== Protein content of mitochondria from HEK293 cells treated with control siRNA [1-385 of 2696] ==

Human HEK293 cells were transfected with a non-targeting control siRNA, and mitochondria were then isolated and analysed by label-free mass spectrometry. These served as the reference for knockdown of Tim13, a small TIM chaperone of the mitochondrial intermembrane space that partners with Tim8 proteins.

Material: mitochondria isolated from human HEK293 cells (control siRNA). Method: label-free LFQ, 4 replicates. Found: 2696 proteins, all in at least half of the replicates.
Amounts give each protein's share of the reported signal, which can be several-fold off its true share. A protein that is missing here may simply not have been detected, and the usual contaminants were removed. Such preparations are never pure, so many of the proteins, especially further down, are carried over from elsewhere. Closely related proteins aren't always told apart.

1. 60 kDa heat shock protein, mitochondrial (HSPD1)	45000 ppm
2. ATP synthase F(1) complex subunit beta, mitochondrial (ATP5F1B)	26000 ppm
3. Stress-70 protein, mitochondrial (HSPA9)	24000 ppm
4. ATP synthase F(1) complex subunit alpha, mitochondrial (ATP5F1A)	16000 ppm
5. Leucine-rich PPR motif-containing protein, mitochondrial (LRPPRC)	15000 ppm
6. Malate dehydrogenase, mitochondrial (MDH2)	15000 ppm
7. Complement component 1 Q subcomponent-binding protein, mitochondrial (C1QBP)	14000 ppm
8. Serine hydroxymethyltransferase, mitochondrial (SHMT2)	13000 ppm
9. Elongation factor Tu, mitochondrial (TUFM)	12000 ppm
10. ADP/ATP translocase 2 (SLC25A5)	12000 ppm
11. Prohibitin 1 (PHB1)	12000 ppm
12. Actin, cytoplasmic 2 (ACTG1)	11000 ppm
13. Aspartate aminotransferase, mitochondrial (GOT2)	9700 ppm
14. 10 kDa heat shock protein, mitochondrial (HSPE1)	9500 ppm
15. Non-selective voltage-gated ion channel VDAC1 (VDAC1)	9100 ppm
16. Thioredoxin-dependent peroxide reductase, mitochondrial (PRDX3)	9100 ppm
17. Pyruvate kinase PKM (PKM)	8800 ppm
18. Heat shock protein 75 kDa, mitochondrial (TRAP1)	8400 ppm
19. Citrate synthase, mitochondrial (CS)	8200 ppm
20. Delta-1-pyrroline-5-carboxylate synthase (ALDH18A1)	7000 ppm
21. Ornithine aminotransferase, mitochondrial (OAT)	6900 ppm
22. Adenylate kinase 2, mitochondrial (AK2)	6100 ppm
23. Non-selective voltage-gated ion channel VDAC2 (VDAC2)	5900 ppm
24. Prohibitin-2 (PHB2)	5700 ppm
25. Succinate dehydrogenase [ubiquinone] flavoprotein subunit, mitochondrial (SDHA)	5400 ppm
26. Endoplasmin (HSP90B1)	5000 ppm
27. Cytochrome b-c1 complex subunit 1, mitochondrial (UQCRC1)	4600 ppm
28. Trifunctional enzyme subunit alpha, mitochondrial (HADHA)	4500 ppm
29. Glutamine amidotransferase-like class 1 domain-containing protein 3, mitochondrial (GATD3)	4400 ppm
30. Lon protease homolog, mitochondrial (LONP1)	4400 ppm
31. Glutamate dehydrogenase 1, mitochondrial (GLUD1/GLUD2)	4400 ppm
32. Glyceraldehyde-3-phosphate dehydrogenase (GAPDH)	4300 ppm
33. MICOS complex subunit MIC60 (IMMT)	4300 ppm
34. Cytochrome b-c1 complex subunit 2, mitochondrial (UQCRC2)	4200 ppm
35. ATPase family AAA domain-containing protein 3A (ATAD3A)	4100 ppm
36. 3-hydroxyacyl-CoA dehydrogenase type-2 (HSD17B10)	4100 ppm
37. Alpha-actinin-4 (ACTN4)	4100 ppm
38. Apoptosis-inducing factor 1, mitochondrial (AIFM1)	4000 ppm
39. Dihydrolipoyl dehydrogenase, mitochondrial (DLD)	4000 ppm
40. Aconitate hydratase, mitochondrial (ACO2)	3900 ppm
41. Enoyl-CoA hydratase, mitochondrial (ECHS1)	3900 ppm
42. Calnexin (CANX)	3900 ppm
43. Electron transfer flavoprotein subunit alpha, mitochondrial (ETFA)	3900 ppm
44. Cytochrome c oxidase subunit 4 isoform 1, mitochondrial (COX4I1)	3600 ppm
45. Sodium/potassium-transporting ATPase subunit alpha-1 (ATP1A1)	3600 ppm
46. Acetyl-CoA acetyltransferase, mitochondrial (ACAT1)	3600 ppm
47. Histone H2A type 1-J (H2AC14/H2AC12/H2AJ/…)	3600 ppm
48. ATP synthase peripheral stalk subunit d, mitochondrial (ATP5PD)	3500 ppm
49. Single-stranded DNA-binding protein, mitochondrial (SSBP1)	3400 ppm
50. Solute carrier family 25 member 3 (SLC25A3)	3300 ppm
51. Presequence protease, mitochondrial (PITRM1)	3200 ppm
52. Sideroflexin-1 (SFXN1)	3100 ppm
53. Elongation factor 1-alpha 1 (EEF1A1/EEF1A1P5)	3000 ppm
54. Histone H2B type 2-E (H2BC21/H2BC3/H2BC17/…)	3000 ppm
55. Calreticulin (CALR)	3000 ppm
56. Elongation factor 2 (EEF2)	3000 ppm
57. Isocitrate dehydrogenase [NAD] subunit alpha, mitochondrial (IDH3A)	2900 ppm
58. Tubulin beta-4B chain (TUBB4B)	2900 ppm
59. Peptidyl-prolyl cis-trans isomerase F, mitochondrial (PPIF)	2900 ppm
60. Aldehyde dehydrogenase, mitochondrial (ALDH2)	2900 ppm
61. Alpha-enolase (ENO1)	2800 ppm
62. Cytochrome c oxidase subunit 5A, mitochondrial (COX5A)	2800 ppm
63. Endoplasmic reticulum chaperone BiP (HSPA5)	2800 ppm
64. Mitochondrial proton/calcium exchanger protein (LETM1)	2700 ppm
65. Delta(3,5)-Delta(2,4)-dienoyl-CoA isomerase, mitochondrial (ECH1)	2700 ppm
66. Protein disulfide-isomerase A3 (PDIA3)	2700 ppm
67. Cytochrome c oxidase subunit 2 (MT-CO2)	2700 ppm
68. Heat shock protein HSP 90-beta (HSP90AB1)	2700 ppm
69. Myosin-9 (MYH9)	2600 ppm
70. 3-ketoacyl-CoA thiolase, mitochondrial (ACAA2)	2600 ppm
71. Heat shock 70 kDa protein 1A (HSPA1A/HSPA1B)	2600 ppm
72. Superoxide dismutase [Mn], mitochondrial (SOD2)	2600 ppm
73. NADH-ubiquinone oxidoreductase 75 kDa subunit, mitochondrial (NDUFS1)	2500 ppm
74. Mitochondrial import inner membrane translocase subunit TIM50 (TIMM50)	2500 ppm
75. Stomatin-like protein 2, mitochondrial (STOML2)	2500 ppm
76. Isoleucine--tRNA ligase, mitochondrial (IARS2)	2500 ppm
77. Mitochondrial-processing peptidase subunit alpha (PMPCA)	2400 ppm
78. Tubulin alpha-1B chain (TUBA1B/TUBA4A)	2400 ppm
79. Electron transfer flavoprotein subunit beta (ETFB)	2400 ppm
80. ATP synthase peripheral stalk subunit b, mitochondrial (ATP5PB)	2400 ppm
81. Fumarate hydratase, mitochondrial (FH)	2400 ppm
82. Tricarboxylate transport protein, mitochondrial (SLC25A1)	2400 ppm
83. Cytochrome c1, heme protein, mitochondrial (CYC1)	2400 ppm
84. Spectrin alpha chain, non-erythrocytic 1 (SPTAN1)	2300 ppm
85. Pyruvate dehydrogenase E1 component subunit alpha, somatic form, mitochondrial (PDHA1)	2300 ppm
86. Succinyl-CoA:3-ketoacid coenzyme A transferase 1, mitochondrial (OXCT1)	2300 ppm
87. Glycerol kinase (GK/GK3)	2300 ppm
88. Trifunctional enzyme subunit beta, mitochondrial (HADHB)	2300 ppm
89. Peroxiredoxin-1 (PRDX1)	2300 ppm
90. Monofunctional C1-tetrahydrofolate synthase, mitochondrial (MTHFD1L)	2200 ppm
91. Mitochondrial-processing peptidase subunit beta (PMPCB)	2200 ppm
92. Aspartate--tRNA ligase, mitochondrial (DARS2)	2200 ppm
93. NAD-dependent malic enzyme, mitochondrial (ME2)	2200 ppm
94. Mitochondrial import inner membrane translocase subunit TIM44 (TIMM44)	2200 ppm
95. Pyruvate dehydrogenase E1 component subunit beta, mitochondrial (PDHB)	2200 ppm
96. Mitochondrial import receptor subunit TOM40 homolog (TOMM40)	2200 ppm
97. Fructose-bisphosphate aldolase A (ALDOA)	2100 ppm
98. Peptidyl-prolyl cis-trans isomerase A (PPIA)	2100 ppm
99. ATP-dependent RNA helicase DHX30 (DHX30)	2100 ppm
100. Cytochrome c oxidase subunit 6B1 (COX6B1)	2100 ppm
101. Vimentin (VIM)	2000 ppm
102. Creatine kinase U-type, mitochondrial (CKMT1A)	2000 ppm
103. NADH dehydrogenase [ubiquinone] iron-sulfur protein 2, mitochondrial (NDUFS2)	2000 ppm
104. Myosin-10 (MYH10)	2000 ppm
105. Serine/threonine-protein phosphatase PGAM5, mitochondrial (PGAM5)	2000 ppm
106. Cytochrome c oxidase subunit 5B, mitochondrial (COX5B)	1900 ppm
107. Succinate dehydrogenase [ubiquinone] iron-sulfur subunit, mitochondrial (SDHB)	1900 ppm
108. NADH dehydrogenase [ubiquinone] iron-sulfur protein 3, mitochondrial (NDUFS3)	1900 ppm
109. Mitochondrial import inner membrane translocase subunit Tim13 (TIMM13)	1800 ppm
110. Non-selective voltage-gated ion channel VDAC3 (VDAC3)	1800 ppm
111. Mitochondrial import receptor subunit TOM70 (TOMM70)	1800 ppm
112. tRNA methyltransferase 10 homolog C (TRMT10C)	1800 ppm
113. Protein disulfide-isomerase (P4HB)	1800 ppm
114. NAD(P) transhydrogenase, mitochondrial (NNT)	1800 ppm
115. Aldehyde dehydrogenase X, mitochondrial (ALDH1B1)	1800 ppm
116. NADH-cytochrome b5 reductase 3 (CYB5R3)	1800 ppm
117. Mitochondrial import receptor subunit TOM22 homolog (TOMM22)	1700 ppm
118. Electrogenic aspartate/glutamate antiporter SLC25A13, mitochondrial (SLC25A13)	1700 ppm
119. ADP/ATP translocase 3 (SLC25A6)	1700 ppm
120. Alpha-aminoadipic semialdehyde dehydrogenase (ALDH7A1)	1700 ppm
121. G-rich sequence factor 1 (GRSF1)	1700 ppm
122. 2-oxoglutarate dehydrogenase complex component E1 (OGDH)	1700 ppm
123. Acylglycerol kinase, mitochondrial (AGK)	1700 ppm
124. Spectrin beta chain, non-erythrocytic 1 (SPTBN1)	1700 ppm
125. Isocitrate dehydrogenase [NAD] subunit beta, mitochondrial (IDH3B)	1700 ppm
126. Serine--tRNA ligase, mitochondrial (SARS2)	1600 ppm
127. Dynamin-like GTPase OPA1, mitochondrial (OPA1)	1600 ppm
128. Dihydrolipoyllysine-residue acetyltransferase component of pyruvate dehydrogenase complex, mitochondrial (DLAT)	1600 ppm
129. Actin, alpha skeletal muscle (ACTA1/ACTC1)	1600 ppm
130. Creatine kinase B-type (CKB)	1600 ppm
131. Glutaminase kidney isoform, mitochondrial (GLS)	1500 ppm
132. Sarcoplasmic/endoplasmic reticulum calcium ATPase 2 (ATP2A2)	1500 ppm
133. ATP synthase F(1) complex subunit gamma, mitochondrial (ATP5F1C)	1500 ppm
134. Branched-chain-amino-acid aminotransferase, mitochondrial (BCAT2)	1500 ppm
135. NADH dehydrogenase [ubiquinone] flavoprotein 1, mitochondrial (NDUFV1)	1500 ppm
136. Transcription factor A, mitochondrial (TFAM)	1500 ppm
137. Leucine-rich repeat-containing protein 59 (LRRC59)	1500 ppm
138. Protein NipSnap homolog 1 (NIPSNAP1)	1500 ppm
139. Filamin-A (FLNA)	1500 ppm
140. Mitochondrial inner membrane m-AAA protease component AFG3L2 (AFG3L2)	1500 ppm
141. FAST kinase domain-containing protein 4 (TBRG4)	1400 ppm
142. SRA stem-loop-interacting RNA-binding protein, mitochondrial (SLIRP)	1400 ppm
143. Elongation factor Ts, mitochondrial (TSFM)	1400 ppm
144. Heat shock cognate 71 kDa protein (HSPA8)	1400 ppm
145. Bifunctional methylenetetrahydrofolate dehydrogenase/cyclohydrolase, mitochondrial (MTHFD2)	1400 ppm
146. Cytochrome b-c1 complex subunit Rieske, mitochondrial (UQCRFS1/UQCRFS1P1)	1400 ppm
147. ATP synthase peripheral stalk subunit F6, mitochondrial (ATP5PF)	1400 ppm
148. Cytoskeleton-associated protein 4 (CKAP4)	1400 ppm
149. Cytochrome c (CYCS)	1400 ppm
150. Hydroxyacyl-coenzyme A dehydrogenase, mitochondrial (HADH)	1400 ppm
151. ATP synthase F(1) complex subunit delta, mitochondrial (ATP5F1D)	1300 ppm
152. Isocitrate dehydrogenase [NADP], mitochondrial (IDH2)	1300 ppm
153. Alpha-galactosidase A (GLA)	1300 ppm
154. Polyribonucleotide nucleotidyltransferase 1, mitochondrial (PNPT1)	1300 ppm
155. GrpE protein homolog 1, mitochondrial (GRPEL1)	1300 ppm
156. Ubiquitin-ribosomal protein eS31 fusion protein (RPS27A/UBA52/UBB/…)	1300 ppm
157. Small ribosomal subunit protein mS31 (MRPS31)	1300 ppm
158. ATP synthase peripheral stalk subunit OSCP, mitochondrial (ATP5PO)	1300 ppm
159. Small ribosomal subunit protein mS22 (MRPS22)	1300 ppm
160. Acyl carrier protein, mitochondrial (NDUFAB1)	1300 ppm
161. Small ribosomal subunit protein mS27 (MRPS27)	1300 ppm
162. Dihydrolipoyllysine-residue succinyltransferase component of 2-oxoglutarate dehydrogenase complex, mitochondrial (DLST)	1300 ppm
163. Medium-chain specific acyl-CoA dehydrogenase, mitochondrial (ACADM)	1300 ppm
164. Histone H4 (H4C1)	1200 ppm
165. L-lactate dehydrogenase B chain (LDHB)	1200 ppm
166. Poly [ADP-ribose] polymerase 1 (PARP1)	1200 ppm
167. Methylcrotonoyl-CoA carboxylase beta chain, mitochondrial (MCCC2)	1200 ppm
168. Pyrroline-5-carboxylate reductase 2 (PYCR2)	1200 ppm
169. Glucosidase 2 subunit beta (PRKCSH)	1200 ppm
170. NADH dehydrogenase [ubiquinone] 1 alpha subcomplex subunit 5 (NDUFA5)	1200 ppm
171. Cytosol aminopeptidase (LAP3)	1200 ppm
172. NADH dehydrogenase [ubiquinone] 1 alpha subcomplex subunit 9, mitochondrial (NDUFA9)	1200 ppm
173. ATP-dependent Clp protease proteolytic subunit, mitochondrial (CLPP)	1200 ppm
174. Haloacid dehalogenase-like hydrolase domain-containing 5 (HDHD5)	1200 ppm
175. Small ribosomal subunit protein mS39 (PTCD3)	1200 ppm
176. Cytochrome b-c1 complex subunit 6, mitochondrial (UQCRH)	1200 ppm
177. Alanine--tRNA ligase, mitochondrial (AARS2)	1100 ppm
178. Tyrosine--tRNA ligase, mitochondrial (YARS2)	1100 ppm
179. Enoyl-CoA delta isomerase 1, mitochondrial (ECI1)	1100 ppm
180. Annexin A2 (ANXA2/ANXA2P2)	1100 ppm
181. ATP-dependent clpX-like chaperone, mitochondrial (CLPX)	1100 ppm
182. Basigin (BSG)	1100 ppm
183. Mitochondrial 2-oxoglutarate/malate carrier protein (SLC25A11)	1100 ppm
184. Outer mitochondrial transmembrane helix translocase (ATAD1)	1100 ppm
185. Peroxiredoxin-4 (PRDX4)	1100 ppm
186. Small ribosomal subunit protein mS29 (DAP3)	1100 ppm
187. Nucleoside diphosphate kinase B (NME2)	1100 ppm
188. 14-3-3 protein epsilon (YWHAE)	1100 ppm
189. Glycerol-3-phosphate dehydrogenase, mitochondrial (GPD2)	1100 ppm
190. Large ribosomal subunit protein bL12m (MRPL12)	1100 ppm
191. NADH dehydrogenase [ubiquinone] 1 alpha subcomplex subunit 8 (NDUFA8)	1100 ppm
192. Heat shock protein HSP 90-alpha (HSP90AA1)	1100 ppm
193. Small ribosomal subunit protein uS7m (MRPS7)	1100 ppm
194. Dolichyl-diphosphooligosaccharide--protein glycosyltransferase subunit 1 (RPN1)	1100 ppm
195. Oxygen-dependent coproporphyrinogen-III oxidase, mitochondrial (CPOX)	1100 ppm
196. Small ribosomal subunit protein mS35 (MRPS35)	1000 ppm
197. Thiosulfate sulfurtransferase (TST)	1000 ppm
198. Neutral alpha-glucosidase AB (GANAB)	1000 ppm
199. Membrane-associated progesterone receptor component 1 (PGRMC1)	1000 ppm
200. Small ribosomal subunit protein mS34 (MRPS34)	1000 ppm
201. Short/branched chain specific acyl-CoA dehydrogenase, mitochondrial (ACADSB)	1000 ppm
202. NADH dehydrogenase [ubiquinone] 1 alpha subcomplex assembly factor 2 (NDUFAF2)	1000 ppm
203. Tubulin beta chain (TUBB)	990 ppm
204. Histone H1.2 (H1-2)	990 ppm
205. Cytochrome c oxidase assembly factor 6 homolog (COA6)	990 ppm
206. Heterogeneous nuclear ribonucleoprotein A1 (HNRNPA1/HNRNPA1L2)	990 ppm
207. Acyl-coenzyme A thioesterase 1 (ACOT1)	970 ppm
208. Small ribosomal subunit protein mS23 (MRPS23)	960 ppm
209. Cytochrome c oxidase subunit NDUFA4 (NDUFA4)	960 ppm
210. Cytochrome b-c1 complex subunit 7 (UQCRB)	960 ppm
211. Polymerase delta-interacting protein 2 (POLDIP2)	950 ppm
212. ATP synthase F(0) complex subunit f, mitochondrial (ATP5MF)	940 ppm
213. Cytochrome c oxidase subunit 6C (COX6C)	940 ppm
214. ATP synthase F(0) complex subunit 8 (MT-ATP8)	940 ppm
215. Beta-hexosaminidase subunit beta (HEXB)	940 ppm
216. Protein disulfide-isomerase A6 (PDIA6)	930 ppm
217. Elongation factor G, mitochondrial (GFM1)	930 ppm
218. Succinate--CoA ligase [ADP-forming] subunit beta, mitochondrial (SUCLA2)	920 ppm
219. Sorting and assembly machinery component 50 homolog (SAMM50)	920 ppm
220. ATP-dependent zinc metalloprotease YME1L1 (YME1L1)	920 ppm
221. Radixin (RDX)	920 ppm
222. MICOS complex subunit MIC19 (CHCHD3)	910 ppm
223. Ezrin (EZR)	910 ppm
224. Enoyl-CoA delta isomerase 2 (ECI2)	900 ppm
225. Fatty acid synthase (FASN)	900 ppm
226. Cytochrome b5 type B (CYB5B)	890 ppm
227. Glucose-6-phosphate isomerase (GPI)	890 ppm
228. Adenylate kinase 4, mitochondrial (AK4)	890 ppm
229. Sodium/potassium-transporting ATPase subunit beta-3 (ATP1B3)	890 ppm
230. Protein disulfide-isomerase A4 (PDIA4)	880 ppm
231. Peptidyl-prolyl cis-trans isomerase B (PPIB)	880 ppm
232. Small ribosomal subunit protein uS9m (MRPS9)	870 ppm
233. Large ribosomal subunit protein mL37 (MRPL37)	870 ppm
234. Ras GTPase-activating-like protein IQGAP1 (IQGAP1)	860 ppm
235. Alpha-aminoadipic semialdehyde synthase, mitochondrial (AASS)	860 ppm
236. Myosin light polypeptide 6 (MYL6)	850 ppm
237. Peroxiredoxin-5, mitochondrial (PRDX5)	850 ppm
238. Metaxin-2 (MTX2)	850 ppm
239. Threonine--tRNA ligase, mitochondrial (TARS2)	840 ppm
240. Triosephosphate isomerase (TPI1)	840 ppm
241. Succinate--CoA ligase [ADP/GDP-forming] subunit alpha, mitochondrial (SUCLG1)	830 ppm
242. DnaJ homolog subfamily A member 3, mitochondrial (DNAJA3)	830 ppm
243. Mitochondrial adenyl nucleotide antiporter SLC25A24 (SLC25A24)	830 ppm
244. Very long-chain specific acyl-CoA dehydrogenase, mitochondrial (ACADVL)	820 ppm
245. Prosaposin (PSAP)	820 ppm
246. NADH dehydrogenase [ubiquinone] 1 alpha subcomplex subunit 10, mitochondrial (NDUFA10)	820 ppm
247. Mitochondrial import receptor subunit TOM20 homolog (TOMM20)	800 ppm
248. Eukaryotic translation initiation factor 5A-1 (EIF5A/EIF5AL1/EIF5A2)	800 ppm
249. Mitochondrial disaggregase (CLPB)	800 ppm
250. Protein FAM162A (FAM162A)	800 ppm
251. Vesicle-associated membrane protein-associated protein A (VAPA)	790 ppm
252. Carnitine O-palmitoyltransferase 2, mitochondrial (CPT2)	790 ppm
253. Translational activator of cytochrome c oxidase 1 (TACO1)	770 ppm
254. Cytoplasmic dynein 1 heavy chain 1 (DYNC1H1)	760 ppm
255. Inorganic pyrophosphatase 2, mitochondrial (PPA2)	760 ppm
256. NADH dehydrogenase [ubiquinone] flavoprotein 3, mitochondrial (NDUFV3)	760 ppm
257. NADH dehydrogenase [ubiquinone] 1 beta subcomplex subunit 10 (NDUFB10)	750 ppm
258. Band 4.1-like protein 2 (EPB41L2)	750 ppm
259. Palmitoyl-protein thioesterase ABHD10, mitochondrial (ABHD10)	740 ppm
260. Cofilin-1 (CFL1)	730 ppm
261. Isovaleryl-CoA dehydrogenase, mitochondrial (IVD)	730 ppm
262. Heterogeneous nuclear ribonucleoproteins A2/B1 (HNRNPA2B1)	720 ppm
263. GTP:AMP phosphotransferase AK3, mitochondrial (AK3)	720 ppm
264. Cytochrome c oxidase subunit 6A1, mitochondrial (COX6A1)	710 ppm
265. NADH dehydrogenase [ubiquinone] iron-sulfur protein 5 (NDUFS5)	710 ppm
266. Glycine dehydrogenase (decarboxylating), mitochondrial (GLDC)	710 ppm
267. Succinate-semialdehyde dehydrogenase, mitochondrial (ALDH5A1)	710 ppm
268. NADH dehydrogenase [ubiquinone] 1 alpha subcomplex subunit 13 (NDUFA13)	700 ppm
269. Thioredoxin, mitochondrial (TXN2)	690 ppm
270. ADP/ATP translocase 1 (SLC25A4)	690 ppm
271. Large ribosomal subunit protein mL38 (MRPL38)	690 ppm
272. Clathrin heavy chain 1 (CLTC)	690 ppm
273. Peroxisomal multifunctional enzyme type 2 (HSD17B4)	690 ppm
274. Large ribosomal subunit protein mL53 (MRPL53)	690 ppm
275. Methylmalonate-semialdehyde/malonate-semialdehyde dehydrogenase [acylating], mitochondrial (ALDH6A1)	680 ppm
276. Ras-related protein Rab-7a (RAB7A)	670 ppm
277. Protein SCO2 homolog, mitochondrial (SCO2)	670 ppm
278. Complex III assembly factor LYRM7 (LYRM7)	670 ppm
279. 2-oxoisovalerate dehydrogenase subunit alpha, mitochondrial (BCKDHA)	670 ppm
280. NADH dehydrogenase [ubiquinone] iron-sulfur protein 8, mitochondrial (NDUFS8)	670 ppm
281. Mitochondrial intermediate peptidase (MIPEP)	660 ppm
282. Hydroxysteroid dehydrogenase-like protein 2 (HSDL2)	660 ppm
283. OCIA domain-containing protein 1 (OCIAD1)	660 ppm
284. Quinone oxidoreductase (CRYZ)	660 ppm
285. Mitochondrial import inner membrane translocase subunit Tim8 B (TIMM8B)	660 ppm
286. Small ribosomal subunit protein mS40 (MRPS18B)	660 ppm
287. Isocitrate dehydrogenase [NAD] subunit gamma, mitochondrial (IDH3G)	650 ppm
288. Importin-5 (IPO5)	650 ppm
289. Cytochrome c oxidase subunit 1 (MT-CO1)	650 ppm
290. Mitochondrial carrier homolog 2 (MTCH2)	640 ppm
291. Amino acid transporter heavy chain SLC3A2 (SLC3A2)	640 ppm
292. High mobility group protein B1 (HMGB1/HMGB1P1)	640 ppm
293. Mitochondrial dicarboxylate carrier (SLC25A10)	630 ppm
294. Complex I assembly factor ACAD9, mitochondrial (ACAD9)	630 ppm
295. T-complex protein 1 subunit beta (CCT2)	630 ppm
296. Dolichyl-diphosphooligosaccharide--protein glycosyltransferase subunit 2 (RPN2)	630 ppm
297. Large ribosomal subunit protein mL45 (MRPL45)	630 ppm
298. Small ribosomal subunit protein bS6m (MRPS6)	630 ppm
299. Ras-related protein Rab-11B (RAB11B)	620 ppm
300. Large ribosomal subunit protein mL46 (MRPL46)	620 ppm
301. Cytochrome c oxidase subunit 7A2, mitochondrial (COX7A2)	620 ppm
302. HLA class I histocompatibility antigen, A alpha chain (HLA-A)	620 ppm
303. NADPH:adrenodoxin oxidoreductase, mitochondrial (FDXR)	620 ppm
304. NADH dehydrogenase [ubiquinone] iron-sulfur protein 6, mitochondrial (NDUFS6)	620 ppm
305. Methylmalonyl-CoA mutase, mitochondrial (MMUT)	610 ppm
306. Acyl-coenzyme A diphosphatase NUDT19 (NUDT19)	610 ppm
307. Kinectin (KTN1)	610 ppm
308. 5'-nucleotidase domain-containing protein 2 (NT5DC2)	610 ppm
309. NADH dehydrogenase [ubiquinone] flavoprotein 2, mitochondrial (NDUFV2)	610 ppm
310. 3-hydroxyisobutyryl-CoA hydrolase, mitochondrial (HIBCH)	600 ppm
311. Cysteine desulfurase (NFS1)	600 ppm
312. 3-hydroxyisobutyrate dehydrogenase, mitochondrial (HIBADH)	600 ppm
313. Probable cysteine--tRNA ligase, mitochondrial (CARS2)	600 ppm
314. ATP synthase F(0) complex subunit g, mitochondrial (ATP5MG)	590 ppm
315. Calumenin (CALU)	590 ppm
316. Neutral amino acid transporter B(0) (SLC1A5)	590 ppm
317. Large ribosomal subunit protein mL50 (MRPL50)	590 ppm
318. Acyl-coenzyme A thioesterase 9, mitochondrial (ACOT9)	590 ppm
319. Mitochondrial intermembrane space import and assembly protein 40 (CHCHD4)	590 ppm
320. Ferrochelatase, mitochondrial (FECH)	580 ppm
321. Metaxin-1 (MTX1)	580 ppm
322. ATP-dependent RNA helicase SUPV3L1, mitochondrial (SUPV3L1)	580 ppm
323. DNA-directed RNA polymerase, mitochondrial (POLRMT)	580 ppm
324. Insulin receptor substrate 4 (IRS4)	580 ppm
325. Pseudouridylate synthase 1 homolog (PUS1)	580 ppm
326. T-complex protein 1 subunit theta (CCT8)	570 ppm
327. Brain acid soluble protein 1 (BASP1)	570 ppm
328. Probable serine carboxypeptidase CPVL (CPVL)	570 ppm
329. Profilin-1 (PFN1)	560 ppm
330. NADH dehydrogenase [ubiquinone] 1 alpha subcomplex assembly factor 4 (NDUFAF4)	560 ppm
331. CDGSH iron-sulfur domain-containing protein 1 (CISD1)	560 ppm
332. Large ribosomal subunit protein bL17m (MRPL17)	560 ppm
333. Large ribosomal subunit protein uL13m (MRPL13)	560 ppm
334. Thioredoxin domain-containing protein 5 (TXNDC5)	550 ppm
335. Large ribosomal subunit protein eL6 (RPL6)	550 ppm
336. Ras-related protein Rap-1b (RAP1B/RAP1BL)	550 ppm
337. Calmodulin-3 (CALM3/CALM2/CALM1)	550 ppm
338. Guanine nucleotide-binding protein G(I)/G(S)/G(T) subunit beta-1 (GNB1)	550 ppm
339. Large ribosomal subunit protein uL10 (RPLP0/RPLP0P6)	550 ppm
340. Glutaredoxin-related protein 5, mitochondrial (GLRX5)	550 ppm
341. NADH dehydrogenase [ubiquinone] 1 beta subcomplex subunit 9 (NDUFB9)	540 ppm
342. Gamma-glutamyl hydrolase (GGH)	540 ppm
343. NADH dehydrogenase [ubiquinone] 1 beta subcomplex subunit 11, mitochondrial (NDUFB11)	540 ppm
344. Succinate--CoA ligase [GDP-forming] subunit beta, mitochondrial (SUCLG2)	540 ppm
345. Staphylococcal nuclease domain-containing protein 1 (SND1)	540 ppm
346. Mitochondrial import inner membrane translocase subunit Tim9 (TIMM9)	540 ppm
347. Lysosomal alpha-glucosidase (GAA)	530 ppm
348. Malonyl-CoA-acyl carrier protein transacylase, mitochondrial (MCAT)	530 ppm
349. Lysosome-associated membrane glycoprotein 2 (LAMP2)	530 ppm
350. Alanine aminotransferase 2 (GPT2)	530 ppm
351. Small ribosomal subunit protein mS25 (MRPS25)	530 ppm
352. Large ribosomal subunit protein mL39 (MRPL39)	530 ppm
353. Poly(A) RNA polymerase, mitochondrial (MTPAP)	510 ppm
354. Cytochrome b-c1 complex subunit 8 (UQCRQ)	510 ppm
355. Large ribosomal subunit protein uL11 (RPL12)	510 ppm
356. Large ribosomal subunit protein uL15m (MRPL15)	500 ppm
357. Large ribosomal subunit protein mL49 (MRPL49)	500 ppm
358. Glycine cleavage system H protein, mitochondrial (GCSH)	500 ppm
359. Integrin beta-1 (ITGB1)	500 ppm
360. ATP synthase F(0) complex subunit e, mitochondrial (ATP5ME)	500 ppm
361. Lipoamide acyltransferase component of branched-chain alpha-keto acid dehydrogenase complex, mitochondrial (DBT)	490 ppm
362. Cathepsin B (CTSB)	490 ppm
363. Large ribosomal subunit protein mL44 (MRPL44)	490 ppm
364. Large ribosomal subunit protein uL4m (MRPL4)	490 ppm
365. Phosphoglycerate kinase 1 (PGK1)	490 ppm
366. Pyruvate dehydrogenase protein X component, mitochondrial (PDHX)	490 ppm
367. Adenosine 5'-monophosphoramidase HINT2 (HINT2)	490 ppm
368. Tetratricopeptide repeat protein 19, mitochondrial (TTC19)	480 ppm
369. Glutaryl-CoA dehydrogenase, mitochondrial (GCDH)	480 ppm
370. 3-mercaptopyruvate sulfurtransferase (MPST)	480 ppm
371. Myosin regulatory light chain 12A (MYL12A/MYL12B/MYL9)	480 ppm
372. Heterogeneous nuclear ribonucleoprotein U (HNRNPU)	480 ppm
373. Diablo IAP-binding mitochondrial protein (DIABLO)	480 ppm
374. Thioredoxin reductase 2, mitochondrial (TXNRD2)	480 ppm
375. Kinesin-like protein KIF23 (KIF23)	480 ppm
376. Protein NipSnap homolog 2 (NIPSNAP2)	470 ppm
377. Cathepsin D (CTSD)	470 ppm
378. Atypical kinase COQ8A, mitochondrial (COQ8A)	470 ppm
379. Catenin alpha-1 (CTNNA1)	470 ppm
380. Parkinson disease protein 7 (PARK7)	470 ppm
381. Mitochondrial Rho GTPase 2 (RHOT2)	470 ppm
382. Heterogeneous nuclear ribonucleoprotein K (HNRNPK)	470 ppm
383. Importin subunit beta-1 (KPNB1)	470 ppm
384. Mitochondrial inner membrane protein OXA1L (OXA1L)	470 ppm
385. Transgelin-2 (TAGLN2)	460 ppm

Mitochondrial chaperones (HSPD1, HSPA9), ATP synthase F1 subunits, the mitochondrial RNA-binding protein LRPPRC and matrix metabolic enzymes dominate the top of the list. A few cytosolic and ER proteins (ACTG1, PKM, GAPDH, HSP90B1, CANX) point to some carryover in the isolated fraction.